== Vamp2 (Vesicle-associated membrane protein 2), Mus musculus [P63044] ==

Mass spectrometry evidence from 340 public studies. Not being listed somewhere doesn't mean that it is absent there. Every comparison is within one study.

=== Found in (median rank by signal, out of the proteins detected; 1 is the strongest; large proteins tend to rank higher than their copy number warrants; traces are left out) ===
- cone photoreceptors [#24 of 1100 (1 study)]
- rod photoreceptors [#27 of 1100 (1 study)]
- frontal cortex [#66 of 4200 (3 studies, 34 to 600)]
- hippocampal CA pyramidal cell layer [#70 of 3800 (1 study)]
- dentate gyrus [#100 of 3800 (2 studies, 39 to 160)]
- medial prefrontal cortex [#81 of 2400 (1 study)]
- dentate gyrus granule cell layer [#100 of 3700 (1 study)]
- mixed forebrain culture [#130 of 3300 (1 study)]
- cerebral cortex [#240 of 4800 (14 studies, middle half 140 to 550)]
- striatum [#240 of 4700 (11 studies, middle half 170 to 510)]
- cultured hippocampal neurons [#230 of 4400 (1 study)]
- retina [#200 of 3100 (15 studies, middle half 99 to 630)]
- Purkinje cells [#190 of 2600 (1 study)]
- hippocampus [#240 of 4100 (45 studies, middle half 120 to 400)]
- brainstem [#280 of 5000 (2 studies, 170 to 380)]
- motor cortex [#180 of 2100 (1 study)]
- corpus callosum [#300 of 5100 (2 studies, 260 to 340)]
- medial forebrain bundle [#170 of 1500 (1 study)]
- midbrain [#310 of 5100 (1 study)]
- brain [#300 of 4400 (41 studies, middle half 170 to 860)]
- caudate putamen [#180 of 1500 (1 study)]
- spinal cord [#280 of 3300 (5 studies, 120 to 730)]
- hypothalamus [#350 of 4600 (8 studies, middle half 170 to 870)]
- neural retina [#420 of 6200 (2 studies, 80 to 760)]
- prefrontal cortex [#420 of 6200 (3 studies, 170 to 1000)]
- suprachiasmatic nucleus [#210 of 1500 (1 study)]
- cortex [#290 of 2500 (5 studies, 120 to 530)]
- cerebral microvessels [#280 of 2300 (1 study)]
- nucleus accumbens [#250 of 1700 (4 studies, 110 to 560)]
- olfactory bulb [#380 of 3600 (3 studies, 58 to 600)]
- ventral mesencephalon [#240 of 1500 (1 study)]
- hippocampal graft (Homo sapiens with Mus musculus) [#580 of 7600 (1 study)]
- hematopoietic progenitor cells [#610 of 6600 (1 study)]
- hippocampal neurons [#640 of 7300 (2 studies, 300 to 980)]
- thalamus [#560 of 5200 (2 studies, 180 to 940)]
- spinal cord macrophages [#770 of 8400 (1 study)]
- cerebellum [#520 of 3600 (11 studies, middle half 280 to 600)]
- pancreatic islets [#730 of 7000 (4 studies, 650 to 990)]
- brain endothelial cells [#620 of 4900 (4 studies, 480 to 2700)]
- cortical GFP-negative cells [#570 of 3900 (2 studies, 440 to 700)]
- primary neurons [#930 of 9200 (1 study)]
- forebrain excitatory neurons [#740 of 4700 (1 study)]
- cortico-hippocampal neurons [#690 of 3800 (1 study)]
- cortical neurons [#890 of 5800 (6 studies, 91 to 3100)]
- intestinal crypt (Paneth cell-enriched) [#390 of 1000 (1 study)]
- forebrain [#850 of 4700 (2 studies, 120 to 1600)]
- neuroblastoma tumor [#1100 of 8200 (2 studies, 1000 to 1200)]
- hippocampal slice culture [#520 of 1800 (1 study)]
- ventral tegmental area [#710 of 3200 (1 study)]
- astrocytes [#1100 of 6800 (2 studies, 390 to 1900)]
- lung tumor [#940 of 4400 (1 study)]
- intestinal smooth muscle [#460 of 960 (1 study)]
- glomerulus [#1300 of 7400 (2 studies, 670 to 2000)]
- right ventricle [#1200 of 4900 (3 studies, 910 to 3200)]
- embryonic cerebral cortex [#1500 of 6200 (2 studies, 400 to 2500)]
- induced regulatory T cells [#1200 of 3800 (1 study)]
- intestinal villus [#690 of 1000 (1 study)]
- lens fiber cells [#1100 of 2300 (1 study)]
- left ventricle [#1700 of 4900 (4 studies, 890 to 3300)]
- pancreatic epithelial cells [#1900 of 5400 (1 study)]
- cortical cultures [#1300 of 2700 (2 studies, 390 to 2200)]
- C2C12 myotubes [#1900 of 5300 (2 studies, 730 to 3000)]
- lung [#2000 of 6300 (9 studies, middle half 1300 to 3500)]
- heart [#1900 of 4900 (8 studies, middle half 1600 to 3000)]
- microglia [#2300 of 6700 (6 studies, 620 to 4300)]
- diaphragm [#2200 of 6100 (1 study)]
- reticulocytes [#1500 of 2700 (1 study)]
- prostate [#1600 of 3100 (2 studies, 1600 to 1700)]
- RAW264.7 cells [#2100 of 4900 (1 study)]
- aortic root [#1500 of 2400 (1 study)]
- Y1 cells [#1700 of 3400 (1 study)]
- Paneth cells [#2000 of 4600 (1 study)]
- Paneth cells (Mus musculus with Salmonella enterica) [#2000 of 4600 (1 study)]
- circle of Willis [#1900 of 4000 (1 study)]
- Hepa 1-6 cells [#2700 of 7800 (1 study)]
- testis [#2800 of 7800 (2 studies, 2500 to 3000)]
- KPK cells [#1900 of 3700 (1 study)]
- pancreas [#2800 of 7400 (2 studies, 1900 to 3700)]
- thymus [#2900 of 7900 (2 studies, 1300 to 4400)]
- aorta [#1900 of 3400 (2 studies, 930 to 2800)]
- fibroblasts [#2900 of 7900 (1 study)]
- cultured microglia [#2800 of 7000 (1 study)]
- BV-2 cells [#2800 of 7100 (2 studies, 1100 to 4500)]
- blood basophils [#2000 of 3700 (1 study)]
- KP-1 cells [#2000 of 3600 (1 study)]
- podocytes [#2000 of 3500 (1 study)]
- subcutaneous white adipose tissue [#2700 of 6100 (3 studies, 2200 to 4900)]
- NIH-3T3 cells [#2700 of 6200 (2 studies, 2100 to 3300)]
- subcutaneous adipose tissue [#2700 of 6200 (2 studies, 1900 to 3500)]
- neocortex [#2500 of 5100 (1 study)]
- large intestine [#3000 of 7300 (1 study)]
- gonadal adipose tissue [#2800 of 6400 (1 study)]
- visceral adipose tissue [#2800 of 6300 (2 studies, 1900 to 3600)]
- cytotoxic T cells [#2900 of 6800 (2 studies)]
- brown adipose tissue [#2700 of 6000 (4 studies, 1100 to 4100)]
- colon (Mus musculus with Citrobacter rodentium) [#2400 of 4700 (1 study)]
- liver [#2700 of 5600 (12 studies, middle half 2300 to 3300)]
- kidney tubules [#2800 of 6100 (2 studies, 2400 to 3200)]
- T-cell blasts [#2300 of 4100 (1 study)]
- cortical cultures (Mus musculus with Human alphaherpesvirus 1) [#2300 of 4100 (1 study)]
- heart infarct border zone [#2000 of 2900 (1 study)]
- hepatocytes [#2700 of 5300 (2 studies, 2600 to 2700)]
- small intestine [#2700 of 5200 (1 study)]
- embryonic stem cells [#2800 of 5400 (4 studies, 2500 to 3700)]
- intestine [#3500 of 7800 (2 studies, 3000 to 4000)]
- MH22a cells [#3200 of 6300 (1 study)]
- MIN6 cells [#3600 of 8300 (1 study)]
- Th2 cells [#3400 of 7200 (1 study)]
- stomach [#3600 of 7700 (3 studies, 2300 to 4000)]
- skin [#3000 of 5500 (2 studies, 1400 to 4700)]
- glomerular endothelial cells [#2600 of 4000 (1 study)]
- embryonic fibroblasts [#3600 of 7700 (3 studies, 1800 to 5100)]
- ovary [#3400 of 6900 (2 studies, 2700 to 4200)]
- CD8+ T cells [#3700 of 7500 (2 studies, 2200 to 5100)]
- soleus muscle [#2900 of 4200 (1 study)]
- right atrium [#3300 of 5500 (2 studies, 2900 to 3700)]
- left atrium [#3200 of 5300 (2 studies, 2900 to 3600)]
- lung neutrophils [#2900 of 4200 (1 study)]
- cardiomyocytes [#3500 of 5800 (2 studies, 3300 to 3600)]
- colon [#4400 of 8800 (3 studies, 1500 to 4500)]
- spinal cord neural stem cells [#3500 of 5400 (1 study)]
- cancer-associated fibroblasts [#3600 of 5500 (1 study)]
- spleen [#4400 of 8100 (3 studies, 2500 to 5000)]
- bone marrow-derived macrophages [#4200 of 7200 (2 studies, 3700 to 4600)]
- intestinal epithelial cells [#4300 of 7300 (1 study)]
- thoracic aorta [#4700 of 7900 (1 study)]
- spermatocytes [#4500 of 7000 (1 study)]
- round spermatids [#4700 of 7000 (1 study)]
- glomeruli [#6000 of 9700 (1 study)]

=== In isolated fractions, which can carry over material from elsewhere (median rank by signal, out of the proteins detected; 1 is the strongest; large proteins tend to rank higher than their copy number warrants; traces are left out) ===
- cerebral cortex, synaptosomes [#100 of 8100 (1 study)]
- inferior colliculus, synaptosome-enriched P2 fraction [#79 of 4700 (1 study)]
- hippocampus, cytosol [#110 of 7800 (1 study)]
- brain, extracellular vesicles [#61 of 2100 (3 studies, 42 to 200)]
- hippocampus, synaptosomes [#94 of 3100 (5 studies, 45 to 250)]
- cerebral cortex, cytosol [#160 of 8200 (1 study)]
- synaptosomes [#110 of 2300 (2 studies, 100 to 110)]
- brain, membranes [#190 of 3900 (3 studies, 130 to 280)]
- brain, peptide fraction (molecular weight cut-off filtrate) [#81 of 630 (1 study)]
- cerebral cortex, synaptoneurosomes [#240 of 5500 (2 studies, 72 to 420)]
- retina, membranes [#170 of 2600 (2 studies, 84 to 260)]
- cortical neuron neurites, neurites [#230 of 4500 (1 study)]
- hippocampus, soluble fraction [#140 of 1500 (1 study)]
- brain and spinal cord, myelin [#260 of 4400 (1 study)]
- brain, mitochondria [#210 of 2700 (2 studies, 140 to 270)]
- striatum synaptosomes, synaptosomes [#200 of 2500 (1 study)]
- striatum, synaptosomes [#300 of 4300 (2 studies, 130 to 470)]
- brain, amyloid plaques [#120 of 610 (1 study)]
- brain, synaptic vesicles [#280 of 3100 (1 study)]
- brain, synaptoneurosomes [#350 of 4300 (1 study)]
- hippocampus, P2 membrane fraction [#320 of 2900 (1 study)]
- cerebral cortex, synaptic membranes [#200 of 1100 (1 study)]
- hippocampus, FACS-sorted mossy fiber synaptosomes [#320 of 2400 (1 study)]
- cortical neurons, membranes [#290 of 1900 (1 study)]
- cortical neuron soma, soma [#520 of 5800 (1 study)]
- brain, myelin [#300 of 1600 (1 study)]
- brain microvessels, microvascular fragments [#900 of 9100 (1 study)]
- forebrain, integral membranes [#450 of 1900 (1 study)]
- frontal cortex, synaptosomes [#660 of 3100 (1 study)]
- T-cell blasts, T-cell immunological synaptosomes [#810 of 3300 (1 study)]
- T-cell blasts, exosomes [#850 of 3500 (1 study)]
- bone marrow, membranes [#2200 of 8900 (1 study)]

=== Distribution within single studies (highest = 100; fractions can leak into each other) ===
- telencephalon 100, cerebellum 30, heart 29, lung 26, down to spleen 14
- brain 100, liver 4, kidney 3
- microglia 100, cultured microglia 45, BV-2 cells 10
- brain 100, liver 10, kidney 9
- brain 100, lung 13, stomach 9, subcutaneous white adipose tissue 7, down to bone marrow 3

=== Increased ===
- splenic B cells from Cd23-cre mice activated for 24 h on CD40L-expressing feeder cells with IL-4; Eif4a1 knockout vs wild type: 2.3-fold (n=3)
- primary B cells from mouse lymph nodes; MYCi361 vs untreated, both activated: 1.7-fold (n=3)
- primary B cells from mouse lymph nodes; activated vs naive: 2-fold (n=3)
- splenic CD23+ B cells from mice, purified and stimulated in vitro; TLR9 ligand added vs none, in wild-type B cells stimulated with anti-IgM and anti-CD40: 1.3-fold (n=4)
- single pre-implantation mouse embryos; CPT1 inhibitor vs none, both under mTOR inhibitor for 5 days: 1.9-fold (n=4)
- brain of C57BL/6J mice; 4 weeks vs 1 week of age: 2.9-fold (n=9)
- brown adipose tissue of mice; 12 weeks high-fat diet vs chow diet, in wild type: 1.3-fold (n=4)
- cerebellum of adult mice; insulin glargine vs vehicle, in Atm knockout: 1.9-fold (n=3)
- corpus callosum of mice; lysolecithin lesion at 7 dpi vs no injection: 1.7-fold (n=4)
- cytotoxic CD8+ T cells (CTL) generated in culture from P14 TCR-transgenic mouse lymphocytes; TCR restimulation (4 h) vs unstimulated: quantified only in TCR 4 h (n=3)
- allograft tumors of mouse melanoma cells grown in C57BL/6 mice; Ndufs4 knockout vs non-targeting control: 1.6-fold (n=4)
- neocortex lysate of CD-1 mice; E15.5 vs E14: 2.1-fold (n=3)
- sorted male germ cells from mouse testis; zygotene vs leptotene spermatocytes: 2-fold (n=3)

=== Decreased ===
- CD19+ B cells sorted from lymph nodes of adult C57BL/6 mice; LPS and IL-4 (24 h) vs naive: 1.5-fold (n=3)
- B cells purified from lymph nodes of adult C57BL/6 mice; anti-CD40 (40 h) vs naive: 1.6-fold (n=3)
- B cells purified from lymph nodes of adult C57BL/6 mice; anti-CD40 + IL-4 (40 h) vs naive: 1.7-fold (n=3)
- B cells purified from lymph nodes of adult C57BL/6 mice; anti-IgM + anti-CD40 + IL-4 (40 h) vs naive: 1.7-fold (n=3)
- B cells purified from lymph nodes of adult C57BL/6 mice; anti-IgM + IL-4 (40 h) vs naive: 1.9-fold (n=3)
- C2C12 mouse myotubes; sorafenib vs DMSO: 1.8-fold (n=3)
- cultured primary cortical neurons from mouse embryos (DIV7); glutamate (240 min) vs untreated: 1.5-fold (n=3)
- Slc33a1 knockout KPK mouse lung cancer cells; Slc33a1 knockout with empty vector vs Slc33a1 cDNA add-back: 1.3-fold (n=3)
- lungs of adult mice with doxycycline-inducible Nedd4-2 deletion in lung epithelial cells and littermate controls; Nedd4-2 conditional knockout vs control, both on vehicle food: 1.8-fold (n=8)
- primary hepatocytes isolated from liver of adult male C57BL/6NTac mice and 2D-cultured vs liver of adult male C57BL/6NTac mice; 24 h 2D culture of primary hepatocytes vs whole liver: 4.5-fold (n=8)
- sorted male germ cells from mouse testis; round spermatids vs late diplotene spermatocytes: 2.1-fold (n=3)

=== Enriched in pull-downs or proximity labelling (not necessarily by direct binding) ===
- biotin-labeled proteins enriched from mouse cerebellum after in vivo photo-proximity labeling with GRID2 nanobody Nb381-DBF and labeling reagent 2; light irradiation (100 mA) vs no light: 2.3-fold (n=2)
- BioID streptavidin pull-downs from cultured mouse cortical neurons; TGOLN BioID pull-down vs luciferase BioID control: 2-fold (n=3)
- Cplx4 peptide affinity purifications from detergent extracts of adult mouse retina; wild-type Cplx4 peptide pull-down vs SNARE-binding-deficient mutant Cplx4 peptide pull-down: 6.3-fold (n=6, technical repeats)

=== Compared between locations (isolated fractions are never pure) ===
- Mus musculus; brain capillary fraction vs whole brain lysate: 2.2-fold lower (n=4)
- Mus musculus; isolated brain endothelial cells vs full brain tissue: 6.1-fold lower (n=4)
- Mus musculus; GFP-positive interneurons vs GFP-negative cells, both from sham mice: 1.5-fold higher (n=6)
- Mus musculus; kidney vs brain: 11-fold lower (n=2)
- Mus musculus; liver vs brain: 23-fold lower (n=2)
- Mus musculus; liver vs brain: 10-fold lower (n=2)
- Mus musculus; outer nuclear layer vs photoreceptor segments, in control mice: 3.1-fold higher (n=6)
- Mus musculus T-cell blasts; TIS vs parental cell lysate: 9.9-fold higher (n=3)
- Mus musculus T-cell blasts; exosomes vs parental cell lysate: 5.5-fold higher (n=3)
- Mus musculus T-cell blasts; exosomes vs parental cell lysate: 9.2-fold higher (n=3)
- Mus musculus; telencephalon vs cerebellum: 2.9-fold higher (n=4)

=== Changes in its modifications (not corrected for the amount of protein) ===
- S80 phosphorylation (P63044): hippocampus of adult male C57BL/6N mice; pilocarpine-induced status epilepticus vs mock treatment, both 24 h after, diazepam given to both: 1.3-fold higher (n=4)